## TOM1L2, Target of myb1 like 2 membrane trafficking protein, Felis catus [A0ABI8AER0]

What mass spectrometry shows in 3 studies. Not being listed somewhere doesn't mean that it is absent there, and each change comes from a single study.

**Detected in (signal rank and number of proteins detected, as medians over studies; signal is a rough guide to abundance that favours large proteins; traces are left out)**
• brain — no. 220 of 1300 (1 study)
• renal medulla — no. 1500 of 2400 (1 study)
• oocytes — no. 1900 of 3200 (1 study)